Title: Splenic lipidome of little brown bats (Myotis lucifugus) inoculated with Pseudogymnoascus destructans during laboratory hibernation

Hibernating little brown bats were inoculated on the wing and tail membranes with conidia of Pseudogymnoascus destructans, the fungus that causes white-nose syndrome. The disease disrupts hibernation and is often fatal in this species. Spleens were taken 71 to 77 days after inoculation, at an early stage of disease. Phospholipids, sphingomyelins and free fatty acids were then measured with a targeted LC-MS/MS panel.

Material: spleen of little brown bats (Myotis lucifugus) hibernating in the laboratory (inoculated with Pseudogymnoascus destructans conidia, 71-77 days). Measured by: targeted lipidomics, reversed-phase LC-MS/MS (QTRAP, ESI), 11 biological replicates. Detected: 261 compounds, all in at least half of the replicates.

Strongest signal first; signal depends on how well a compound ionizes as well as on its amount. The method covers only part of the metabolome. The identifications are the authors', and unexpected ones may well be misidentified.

1. PI 18:0_20:4
2. PC 16:0/18:2
3. PC 18:1/18:1
4. PC 18:0/18:2
5. PC 18:1/18:2
6. PC 18:0/18:1
7. PE P-18:1/20:4
8. PE 18:0/20:4
9. PE P-18:0/20:4
10. PE 18:1/20:4
11. PE 18:1/18:1
12. PE 18:1/18:2
13. PA 18:0_18:1
14. FA 18:1
15. PC 18:2/20:4
16. PE 18:0/18:2
17. FA 18:0
18. PI 18:0_20:3
19. SM 18:1;O2/16:1
20. SM 18:1;O2/24:1
21. FA 16:0
22. PE P-18:1/18:1
23. FA 20:4
24. FA 18:2
25. PC 16:0/18:3
26. SM 18:1;O2/14:0
27. PE 18:0/18:1
28. PE P-18:1/22:5
29. PA 16:1_18:0
30. SM 18:1;O2/17:0
31. PE P-16:0/20:4
32. PC 14:0/16:1
33. PE P-18:0/22:5
34. FA 16:1
35. SM 18:1;O2/18:0
36. PI 16:0_20:4
37. SM 18:1;O2/24:0
38. FA 22:5
39. PI 18:0_18:1
40. PC 16:0/20:3
41. SM 18:1;O2/22:0
42. SM 18:1;O2/20:0
43. PA 18:0_18:2
44. LPE 18:1
45. SM 18:1;O2/22:1
46. PC 15:0/18:1
47. FA 20:0
48. SM 18:1;O2/12:0
49. PC 17:0/20:4
50. PE 16:0/18:1
51. PE 16:0/18:2
52. PI 18:1_18:1
53. SM 18:1;O2/14:1
54. PE O-18:0/20:4
55. SM 18:1;O2/20:1
56. LPC 22:0
57. PE P-18:1/18:2
58. PC 12:0/20:4
59. PE P-16:0/22:5
60. PI 18:0_18:2
61. FA 22:4
62. PC 17:0/16:1
63. PG 16:0_18:1
64. PE P-18:1/22:4
65. FA 20:3
66. PE P-18:1/16:1
67. LPC 24:0
68. PC 18:0/18:0
69. PE 18:1/16:1
70. PE P-18:0/18:1
71. FA 20:1
72. PI 18:0_20:5
73. PI 16:0_18:0
74. PE P-18:1/22:6
75. FA 18:3
76. PE P-18:0/22:4
77. FA 22:0
78. FA 20:5
79. PI 16:0_18:1
80. PE 18:1/22:5
81. PI 16:1_18:0
82. PC 16:0/22:4
83. FA 22:6
84. PC 12:0/16:1
85. PE 18:0/22:5
86. PC 15:0/16:1
87. PC 18:0/20:5
88. PC 20:0/18:1
89. PE P-18:2/20:4
90. FA 17:0
91. PE P-18:0/16:1
92. PC 18:1/20:5
93. PE P-18:1/20:3
94. PC 16:0/22:6
95. PE 18:0/20:3
96. PE 18:1/20:3
97. PS 18:0_18:1
98. PE P-18:0/18:2
99. LPE 20:4
100. PI 18:1_18:2
101. FA 14:0
102. PE P-16:0/22:4
103. PE 18:2/18:2
104. PE P-18:0/22:6
105. PI 20:0_20:4
106. PS 16:1_18:1
107. PE P-18:0/20:5
108. PS 16:1_18:2
109. PE O-18:0/22:5
110. PC 18:1/22:4
111. PI 18:1_20:3
112. PI 18:1/18:2
113. PE P-18:1/20:5
114. PC 18:0/22:6
115. PE P-16:0/18:1
116. LPE 18:2
117. PE O-18:0/18:1
118. PI 16:1_18:1
119. PE 16:0/16:1
120. PE 17:0/20:4
121. PC 16:0/20:1
122. PE 18:1/20:5
123. PE 18:0/20:5
124. PE 18:2/16:1
125. PS 16:0_18:0
126. PE O-18:0/18:2
127. FA 20:2
128. FA 15:0
129. PE O-16:0/22:5
130. PI 18:0_22:4
131. PE P-18:0/20:3
132. PE 18:1/22:6
133. PE 18:1/22:4
134. PC 18:1/22:6
135. LPE 16:0
136. PE O-18:0/16:1
137. PS 18:0_18:0
138. PC 14:0/14:0
139. PE P-18:0/16:0
140. FA 12:0
141. PE P-16:0/18:2
142. PE 18:0/22:4
143. PE 18:1/18:3
144. PE 16:0/16:0
145. PE 17:0/18:1
146. PG 18:0_18:1
147. PE P-16:0/16:1
148. PC 17:0/22:5
149. PE O-16:0/20:4
150. PG 18:1_18:1
151. PI 18:0_18:0
152. PI 16:0_20:3
153. PE 18:0/18:3
154. PE P-18:1/16:0
155. PE 18:0/22:6
156. PE P-16:0/22:6
157. PE O-18:0/20:5
158. PI 16:0_18:2
159. PC 18:2/22:5
160. PE O-18:0/16:0
161. FA 14:1
162. PI 18:0_18:3
163. PI 14:0_18:1
164. PE 16:0/20:3
165. PI 18:0/20:2
166. PE 18:0/16:1
167. PE O-18:0/22:4
168. PS 16:1_16:1
169. LPE 16:1
170. SM 18:1;O2/20:2
171. FA 24:1
172. SM 18:1;O2/18:2
173. FA 22:2
174. SM 18:1;O2/26:1
175. PE 16:0/22:4
176. SM 18:1;O2/22:6
177. PE O-16:0/22:4
178. PE P-16:0/20:3
179. PE P-16:0/20:5
180. PE O-16:0/18:1
181. PE 17:0/18:2
182. PE 18:0/18:0
183. PI 18:1_18:3
184. PE 16:0/22:6
185. LPE 22:5
186. PI 16:0_16:1
187. PS 16:0_18:1
188. FA 24:0
189. PE 18:0/15:0
190. PE O-18:0/22:6
191. PE 16:0/18:3
192. LPE 20:1
193. PE P-18:0/18:3
194. PE 18:1/20:2
195. PE O-18:0/20:3
196. PI 18:0_20:2
197. LPE 22:4
198. FA 9:0
199. SM 18:1;O2/20:5
200. PE 17:0/22:4
201. PE 18:0/16:0
202. FA 18:4
203. PE O-16:0/22:6
204. LPE 20:3
205. PG 16:0_18:2
206. SM 18:1;O2/26:0
207. PI 16:0_16:0
208. PG 18:0_18:2
209. PE P-18:2/22:6
210. LPE 22:6
211. PE O-16:0/18:2
212. PG 18:1_18:2
213. PE O-16:0/16:1
214. PE 18:0/20:2
215. PE 17:0/22:5
216. PE P-18:0/18:0
217. PE O-18:0/18:3
218. PI 18:2_18:2
219. SM 18:1;O2/18:4
220. PE O-16:0/20:5
221. SM 18:1;O2/22:5
222. PG 16:1/18:1
223. PE P-18:0/20:1
224. PG 16:0_20:2
225. PS 18:0_18:2
226. PG 16:0_18:0
227. PE 18:2/18:3
228. SM 18:1;O2/18:3
229. PE P-16:0/16:0
230. SM 18:1;O2/20:3
231. PE O-16:0/16:0
232. SM 18:1;O2/22:4
233. PI 20:0_20:3
234. PE 16:0/20:1
235. LPE 22:1
236. PC 20:0/22:6
237. PE 16:0/20:2
238. PE 14:0/20:4
239. PE 15:0/20:2
240. LPE 20:0
241. LPE 18:3
242. PE 18:2/20:2
243. PI 18:2_20:1
244. LPE 22:0
245. PI 16:1_18:2
246. FA 11:0
247. PE P-16:0/20:1
248. LPE 24:1
249. PE P-16:0/18:0
250. PG 16:0_20:3
251. FA 13:0
252. LPE 15:0
253. LPE 24:0
254. PE 14:0/18:2
255. PG 16:1_18:2
256. PE 14:0/16:1
257. PI 16:1_16:1
258. PE O-16:0/18:3
259. PE 16:0/14:0
260. PI 16:0_20:1
261. PG 14:0_16:0

Stearoyl-arachidonoyl phosphatidylinositol gives the strongest signal. Phosphatidylcholines carrying 18:1 and 18:2 chains and arachidonate-containing PE and plasmalogen species follow.